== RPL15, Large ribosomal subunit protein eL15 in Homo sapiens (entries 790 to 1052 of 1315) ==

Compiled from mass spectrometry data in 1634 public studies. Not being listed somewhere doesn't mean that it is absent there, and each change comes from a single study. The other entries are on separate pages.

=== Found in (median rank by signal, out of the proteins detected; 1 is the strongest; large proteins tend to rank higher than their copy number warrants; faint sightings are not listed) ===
- outer annulus fibrosus  rank 670 of 1500 (1 study)
- HEK293T cells (Homo sapiens with Human immunodeficiency virus 2)  rank 500 of 820 (1 study)
- infrarenal aorta  rank 850 of 2300 (1 study)
- K029A cells  rank 1400 of 6600 (1 study)
- tumor interstitial fluid  rank 850 of 2200 (1 study)
- skeletal muscle fibers  rank 860 of 2300 (6 studies, 620 to 1200)
- PeTa cells  rank 1100 of 3700 (1 study)
- HEK293T cells (Homo sapiens with Human immunodeficiency virus 1)  rank 510 of 800 (1 study)
- dermis  rank 910 of 2500 (2 studies, 590 to 1200)
- decidua  rank 800 of 1900 (1 study)
- skin mast cells  rank 990 of 2900 (1 study)
- cartilage chondrocytes  rank 1000 of 3100 (1 study)
- follicular fluid  rank 590 of 980 (1 study)
- adipose tissue mast cells  rank 1000 of 3000 (1 study)
- synovial membrane  rank 1600 of 7000 (1 study)
- SNU-475 cells  rank 600 of 1000 (1 study)
- white matter  rank 1100 of 3600 (3 studies, 940 to 1500)
- mature monocyte-derived dendritic cells (Homo sapiens with human herpesvirus 1)  rank 1200 of 3800 (1 study)
- JJN-3 cells  rank 1800 of 8400 (1 study)
- HFFF-TERT fibroblasts (Homo sapiens with human cytomegalovirus)  rank 1500 of 5800 (1 study)
- naive pluripotent stem cells  rank 1300 of 4300 (1 study)
- Hs68 cells  rank 650 of 1200 (1 study)
- sural nerve  rank 590 of 920 (1 study)
- saliva (microbial community with Homo sapiens)  rank 650 of 1100 (1 study)
- coronary artery  rank 580 of 880 (1 study)
- temporal cortex  rank 1300 of 4800 (2 studies)
- skeletal muscle  rank 900 of 2200 (15 studies, middle half 660 to 1100)
- entorhinal cortex  rank 1400 of 4800 (1 study)
- EBC-1 cells  rank 1400 of 5000 (2 studies, 810 to 2000)
- testis  rank 1200 of 3900 (2 studies, 900 to 1500)
- tear fluid and conjunctival cells  rank 650 of 1100 (1 study)
- MCF7 and T47D cells  rank 1700 of 7400 (1 study)
- nasal mucosa  rank 990 of 2400 (2 studies, 550 to 1400)
- tear fluid  rank 1000 of 2700 (6 studies, 740 to 1800)
- blood neutrophils  rank 1300 of 3900 (8 studies, middle half 1100 to 1500)
- sensorimotor cortex  rank 1200 of 3200 (1 study)
- iPSC-derived neural cells  rank 1900 of 8300 (1 study)
- frontal lobe  rank 1100 of 3000 (1 study)
- frontal cortex  rank 1300 of 3900 (4 studies, 410 to 2300)
- medulla oblongata  rank 1100 of 2900 (1 study)
- cerebellum  rank 1300 of 3700 (4 studies, 1100 to 2000)
- substantia nigra  rank 1500 of 5000 (2 studies, 1500 to 1600)
- inner annulus fibrosus  rank 660 of 970 (1 study)
- NCI-H929 cells  rank 2000 of 8500 (1 study)
- B cells  rank 1200 of 2900 (3 studies, 240 to 1300)
- Patu-T cells  rank 1100 of 2800 (1 study)
- bile  rank 970 of 2000 (2 studies, 580 to 1400)
- epidermis of skin equivalent  rank 1300 of 3700 (1 study)
- meningioma  rank 1000 of 2100 (1 study)
- heart left ventricle  rank 1200 of 3100 (5 studies, 470 to 2000)
- ABC-1 cells  rank 1300 of 3300 (1 study)
- placenta  rank 870 of 1600 (3 studies, 450 to 890)
- middle temporal gyrus  rank 1200 of 3200 (1 study)
- SUIT-2.028 cells  rank 920 of 1700 (1 study)
- pancreatic tumor stroma  rank 980 of 1900 (1 study)
- midbrain organoids  rank 1500 of 4400 (2 studies, 1300 to 1600)
- iPSC-derived neuronal cells  rank 2000 of 7600 (1 study)
- LM2 cells  rank 1900 of 7400 (1 study)
- occipital cortex  rank 1400 of 3800 (1 study)
- MCF7-TR cells  rank 830 of 1300 (1 study)
- mammary xenograft tumor (Homo sapiens with Mus musculus)  rank 2100 of 8100 (1 study)
- uterine fluid  rank 1200 of 2400 (1 study)
- dental plaque (microbial community with Homo sapiens)  rank 1200 of 2500 (1 study)
- HCA2 fibroblasts  rank 1100 of 2000 (1 study)
- sputum  rank 1100 of 2200 (2 studies, 600 to 1700)
- soleus muscle  rank 1700 of 4700 (2 studies, 950 to 2400)
- drain fluid  rank 980 of 1500 (1 study)
- RC-K8 cells  rank 2300 of 7800 (1 study)
- iris  rank 1300 of 2800 (1 study)
- oral squamous cell carcinoma tissue  rank 1100 of 1700 (1 study)
- HBLAK cells  rank 1300 of 2400 (1 study)
- tumor  rank 2100 of 6200 (1 study)
- seminal vesicle  rank 1100 of 1800 (1 study)
- medulloblastoma  rank 2300 of 7700 (2 studies, 200 to 4400)
- prefrontal cortex  rank 1100 of 1600 (3 studies, 770 to 1700)
- HFF cells infected with parasites (Toxoplasma gondii with Homo sapiens)  rank 1700 of 4000 (1 study)
- parietal cortex  rank 1700 of 3700 (1 study)
- PANC-1 and stellate cell co-culture  rank 1300 of 2200 (1 study)
- retinal pigment epithelium  rank 2400 of 7100 (1 study)
- temporal lobe  rank 1700 of 3800 (1 study)
- myospheres  rank 1400 of 2500 (1 study)
- cultured breast cell line  rank 2500 of 6900 (1 study)
- hepatocyte-like cells  rank 1800 of 3300 (1 study)
- iPSC-derived retinal pigment epithelium  rank 2700 of 7600 (1 study)
- pleura  rank 2300 of 5500 (1 study)
- Flp-In T-REx 293 cells  rank 2900 of 8300 (1 study)
- adrenal medulla  rank 1700 of 2400 (1 study)
- motor cortex  rank 2100 of 3000 (1 study)

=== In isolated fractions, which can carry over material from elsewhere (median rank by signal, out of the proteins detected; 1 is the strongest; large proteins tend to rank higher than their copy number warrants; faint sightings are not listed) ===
- U2OS cells, SDS-insoluble fraction  rank 12 of 1000 (1 study)
- HEK293T cells, SDS-insoluble fraction  rank 8 of 280 (1 study)
- HEK293F cells, sucrose cushion pellet  rank 23 of 2000 (1 study)
- virions (Zaire ebolavirus with Homo sapiens)  rank 33 of 3300 (1 study)
- H1299 cells, nuclear inclusions  rank 36 of 3300 (1 study)
- Huh7 cells, polysomes (Homo sapiens with Dengue virus)  rank 19 of 880 (1 study)
- HEK293 cells, polysome fractions 11-20  rank 32 of 2300 (1 study)
- Huh7 cells, polysomes  rank 28 of 990 (1 study)
- HEK293 cells, Sarkosyl-soluble fraction  rank 52 of 3300 (1 study)
- HEK293 cells, polysome fractions 9-10  rank 54 of 2900 (1 study)
- HEK293T cells, microsomes  rank 81 of 6400 (1 study)
- engineered vascular tissue, ECM-enriched extract (guanidine)  rank 90 of 7800 (1 study)
- IMR-90 cells, insoluble fraction  rank 92 of 7300 (1 study)
- Huh7 cells, polysomes (Homo sapiens with Poliovirus)  rank 34 of 990 (1 study)
- RT4 cells, amyloid fraction  rank 41 of 1300 (1 study)
- PNT2 cells, membranes  rank 64 of 3000 (1 study)
- mammary epithelial cells, ribosomes  rank 35 of 880 (1 study)
- NCI-H358 tumoroids, extracellular matrix extract  rank 61 of 2500 (1 study)
- U2OS cells, microtubule-enriched residue  rank 68 of 2800 (1 study)
- HEK293T cells, virus-like particles  rank 13 of 93 (1 study)
- T128 cells, cell surface  rank 78 of 2800 (1 study)
- U-87 MG cells, extracellular vesicles  rank 21 of 190 (1 study)
- Huh7 cells, polysomes (Homo sapiens with Zika virus)  rank 49 of 960 (1 study)
- vascular smooth muscle cells, extracellular vesicles  rank 99 of 3900 (1 study)
- frontal cortex, sarkosyl-insoluble fraction  rank 75 of 2100 (1 study)
- SH-SY5Y cells, plasma membrane  rank 110 of 4600 (1 study)
- 16HBE14o- cells, microvesicles  rank 110 of 3800 (1 study)
- HEK293F cells, cytoplasm  rank 140 of 5700 (1 study)
- MCF-7 cells, extracellular vesicles  rank 84 of 2100 (3 studies, 46 to 400)
- NGP cells, plasma membrane  rank 140 of 5500 (1 study)
- iPSC-derived cardiac fibroblast matrix, decellularized extracellular matrix  rank 150 of 5700 (1 study)
- K562 cells, extracellular vesicles  rank 86 of 1700 (2 studies, 62 to 110)
- BEAS-2B cells, cytoplasm  rank 130 of 3800 (1 study)
- SK-BR-3 cells, membranes  rank 100 of 2500 (1 study)
- IMR-5 cells, plasma membrane  rank 140 of 4500 (1 study)
- U2OS cells, nucleus  rank 100 of 2300 (2 studies, 78 to 120)
- fibroblasts, ribosomes  rank 43 of 400 (1 study)
- MDA-MB-231 cells, membranes  rank 140 of 4300 (1 study)
- LAPC-4 cells, extracellular vesicles  rank 160 of 5600 (1 study)
- NLF cells, plasma membrane  rank 140 of 4300 (1 study)
- HEK293 cells, extracellular vesicles  rank 61 of 770 (1 study)
- HEK293F cells, microsomes  rank 130 of 3500 (1 study)
- HT-1197 cells, amyloid fraction  rank 85 of 1500 (1 study)
- HL-60 cells, nucleus  rank 96 of 1900 (1 study)
- L363 cells, cell surface  rank 120 of 3000 (1 study)
- NCCIT cells, membranes  rank 140 of 3400 (1 study)
- RL95-2 cells, extracellular vesicles  rank 89 of 1400 (1 study)
- glioblastoma cells, mitochondria-associated membranes  rank 200 of 7500 (1 study)
- MOLM-14 cells, extracellular vesicles  rank 130 of 2800 (1 study)
- Huh7 cells, nucleus  rank 160 of 4200 (1 study)
- Huh7 cells, cytoplasm  rank 200 of 5700 (1 study)
- Expi293F cells, ribosomes  rank 53 of 410 (1 study)
- CD138+ myeloma plasma cells, cell surface  rank 50 of 330 (1 study)
- fetal cortex cerebroids, soluble ECM fraction  rank 140 of 2800 (1 study)
- BEAS-2B cells, nucleus  rank 160 of 3600 (1 study)
- MIA PaCa-2 cells, membranes  rank 130 of 2300 (1 study)
- lung, insoluble fraction  rank 100 of 1400 (1 study)
- BLaER1 cells, chromatin  rank 200 of 4800 (1 study)
- 16HBE14o- cells, microvesicles (Homo sapiens with Mycobacteroides abscessus)  rank 190 of 4500 (1 study)
- engineered vascular tissue, soluble extract  rank 260 of 8100 (1 study)
- MDA-MB-231 cells, nucleus  rank 200 of 4600 (1 study)
- liver, microsomes  rank 190 of 3800 (1 study)
- AGS cells, extracellular vesicles  rank 120 of 1400 (1 study)
- A549 cells, nucleus  rank 130 of 1500 (1 study)
- HEK293F cells, cytosol  rank 170 of 2900 (1 study)
- HEK293T cells, extracellular vesicles  rank 160 of 2300 (4 studies, 59 to 480)
- AC16 cells, extracellular vesicles  rank 150 of 2000 (1 study)
- umbilical vein endothelial cells, mitochondria  rank 180 of 2900 (1 study)
- endometrial tumor, extracellular vesicles  rank 100 of 900 (1 study)
- HEK293T cells, mitoribosomes  rank 82 of 580 (1 study)
- U2OS cells, mitochondria-enriched membranes  rank 210 of 3900 (1 study)
- melanoma cells, 80S monosomes  rank 54 of 250 (1 study)
- cingulate gyrus, sarkosyl-insoluble fraction  rank 120 of 1100 (1 study)
- ARPE-19 cells, early endosomes  rank 180 of 2600 (1 study)
- trophectoderm stem cells, nanovesicles  rank 160 of 2100 (1 study)
- HCT116 cells, membranes  rank 190 of 3100 (2 studies, 140 to 250)
- melanoma cells, 40S ribosomal subunits  rank 75 of 460 (1 study)
- SK-OV-3 cells, extracellular vesicles  rank 120 of 1200 (1 study)
- kidney organoids, cellular fraction  rank 230 of 4100 (1 study)
- 16HBE14o- cells, extracellular vesicles  rank 100 of 830 (1 study)
- NBL-S cells, plasma membrane  rank 250 of 4800 (1 study)
- ARH-77 cells, cell surface  rank 180 of 2500 (1 study)
- placental mesenchymal stromal cells, extracellular vesicles  rank 110 of 880 (1 study)
- K562 cells, mitochondria insoluble fraction  rank 200 of 2700 (1 study)
- foreskin fibroblasts, cytoplasm  rank 290 of 5900 (1 study)
- SK-N-BE(2)-C cells, plasma membrane  rank 270 of 4900 (1 study)
- melanoma cells, 60S ribosomal subunits  rank 53 of 200 (1 study)
- KG-1a cells, SMA-resistant membranes  rank 200 of 2700 (1 study)
- iPSC-derived motor neurons, synaptosomes  rank 220 of 3300 (1 study)
- C-33 A cells, cytoplasm  rank 190 of 2300 (1 study)
- K562 cells, mitochondria soluble fraction  rank 180 of 2200 (1 study)
- SW1353 cells, ribosomes  rank 75 of 360 (1 study)
- KM12L4a cells, culture medium  rank 210 of 2700 (1 study)
- SupT1 cells, virions (Homo sapiens with Human immunodeficiency virus 1)  rank 78 of 370 (1 study)
- apoptotic bodies, extracellular vesicles  rank 190 of 2200 (1 study)
- Kelly cells, plasma membrane  rank 240 of 3400 (1 study)
- pancreatic cancer cell lines, nucleus  rank 220 of 2800 (1 study)
- HEK293 cells, nucleoplasm  rank 250 of 3700 (2 studies, 190 to 310)
- SH-SY5Y cells, cell surface  rank 200 of 2300 (1 study)
- HEK293 cells, exported nanoparticle-condensate complexes  rank 210 of 2500 (1 study)
- HEK293T cells, FUS droplets  rank 200 of 2400 (1 study)
- U2OS cells, chromatin  rank 250 of 3600 (2 studies, 150 to 360)
- MDA-MB-231 cells, cytosol  rank 280 of 4200 (1 study)
- HAP1 cells, mitochondria  rank 230 of 2700 (1 study)
- KE-37 cells, centrosomes  rank 240 of 3000 (1 study)
- kidney organoids, extracellular matrix  rank 260 of 3500 (1 study)
- Caco-2 cells, membranes  rank 230 of 2600 (1 study)
- neuroblastoma tumoroids, culture medium  rank 160 of 1200 (1 study)
- fibroblasts, organelles  rank 370 of 6700 (1 study)
- HEK293F cells, nucleus  rank 330 of 5100 (1 study)
- SU-DHL-5 cells, chromatin  rank 270 of 3400 (1 study)
- pancreatic cancer stem cells, culture medium  rank 170 of 1400 (1 study)
- AGS cells, extracellular vesicles (Homo sapiens with Helicobacter pylori)  rank 190 of 1600 (1 study)
- liver, low-speed pellet  rank 280 of 3600 (1 study)
- prostate cancer cells, culture medium  rank 290 of 3600 (2 studies, 220 to 360)
- KBM-7 cells, chromatin  rank 280 of 3200 (1 study)
- HIPEC cells, extracellular vesicles (Homo sapiens with Human betaherpesvirus 5)  rank 240 of 2300 (1 study)
- Jurkat cells, extracellular vesicles  rank 280 of 3100 (2 studies, 240 to 310)
- fibroblasts, organelles (Homo sapiens with Murine respirovirus)  rank 410 of 6700 (1 study)
- induced pluripotent stem cells, mitochondria-enriched membranes  rank 300 of 3300 (1 study)
- iPSC-derived astrocytes, extracellular vesicles (Homo sapiens with JC polyomavirus)  rank 310 of 3600 (1 study)
- NB-EBC1 cells, plasma membrane  rank 370 of 5000 (1 study)
- HEK293 cells, cytosol  rank 250 of 2200 (2 studies, 130 to 360)
- MT-2 cells, culture medium (Homo sapiens with human T-lymphotropic virus 1)  rank 150 of 830 (1 study)
- rhabdomyosarcoma cells, membranes  rank 360 of 4500 (1 study)
- SK-N-AS cells, plasma membrane  rank 350 of 4400 (1 study)
- MDA-MB-231 cells, extracellular vesicles  rank 240 of 1900 (5 studies, 47 to 380)
- T cells, extracellular vesicles  rank 130 of 560 (1 study)
- endothelial cells, extracellular vesicles  rank 180 of 1100 (1 study)
- metastatic melanoma tissue, extracellular vesicles  rank 430 of 6000 (1 study)
- A3.01 cells, extracellular vesicles  rank 150 of 770 (1 study)
- brain microvascular endothelial cells, extracellular vesicles (Homo sapiens with Escherichia coli)  rank 190 of 1200 (1 study)
- HCT116 cells, nucleus  rank 340 of 3500 (3 studies, 270 to 360)
- MEG-01 cells, secretome  rank 270 of 2300 (1 study)
- lung, extracellular vesicles  rank 240 of 1800 (1 study)
- ARPE-19 cells, late endosomes  rank 280 of 2400 (1 study)
- activated naive B cells, cytoplasm  rank 140 of 560 (1 study)
- PLB-985 cells, extracellular vesicles (Homo sapiens with Aspergillus fumigatus)  rank 220 of 1500 (1 study)
- breast fibroblasts, extracellular vesicles  rank 200 of 1100 (1 study)
- fibroblasts, mitochondria-enriched membranes  rank 320 of 3100 (1 study)
- THP-1 macrophages, lipid droplets  rank 230 of 1600 (1 study)
- HCT116 cells, cytoplasm  rank 340 of 3200 (1 study)
- PLB-985 cells, extracellular vesicles  rank 230 of 1500 (1 study)
- HCT116 cells, mitochondria  rank 310 of 2700 (1 study)
- substantia nigra, neuromelanin granules  rank 250 of 1800 (1 study)
- MRC-5 cells, extracellular vesicles  rank 180 of 830 (1 study)
- SEM cells, cell surface  rank 300 of 2400 (1 study)
- TOM-1 cells, cell surface  rank 300 of 2300 (1 study)
- RPMI 8226 cells, cell surface  rank 330 of 2900 (2 studies, 190 to 480)
- monocyte-derived macrophages, culture medium  rank 190 of 930 (1 study)
- liver, mitochondria  rank 140 of 480 (1 study)
- BV-173 cells, cell surface  rank 320 of 2500 (1 study)
- SH-SY5Y cells, extracellular neuromelanin-like granules  rank 280 of 1900 (1 study)
- circulating angiogenic cells, culture medium  rank 220 of 1100 (1 study)
- MCF10A cells, extracellular vesicles  rank 290 of 2100 (1 study)
- REH cells, nucleus  rank 240 of 1400 (1 study)
- foreskin fibroblasts, nucleus  rank 440 of 4500 (1 study)
- PANC-1 cells, cell surface  rank 250 of 1400 (1 study)
- pancreatic cancer cell lines, cell surface  rank 400 of 3600 (1 study)
- appendix, lysosome-enriched fraction  rank 310 of 2100 (1 study)
- cardiac progenitor cells, extracellular vesicles  rank 210 of 960 (2 studies, 190 to 230)
- HT-29 cells, extracellular vesicles  rank 320 of 2300 (1 study)
- HIPEC cells, extracellular vesicles  rank 320 of 2200 (1 study)
- EBV B lymphoblastoid cells, cell surface  rank 360 of 2700 (1 study)
- MCF-12F cells, mitochondria  rank 320 of 2100 (1 study)
- umbilical vein endothelial cells, mitochondria (Homo sapiens with Acinetobacter baumannii)  rank 350 of 2600 (1 study)
- pancreatic cancer cells, culture medium  rank 250 of 1300 (1 study)
- SUP-B15 cells, cell surface  rank 340 of 2300 (1 study)
- RPE1 cells, DNA-protein cross-links  rank 330 of 2200 (1 study)
- BEL-1 cells, cell surface  rank 340 of 2300 (1 study)
- Jurkat cells, nucleus  rank 320 of 1900 (1 study)
- neuroblastoma xenograft, plasma membrane  rank 480 of 4300 (1 study)
- adipocytes, mitochondria  rank 330 of 2000 (1 study)
- RPE-1 cells, cell-derived extracellular matrix  rank 260 of 1200 (1 study)
- virions (Human betaherpesvirus 5 with Homo sapiens)  rank 360 of 2300 (2 studies, 190 to 530)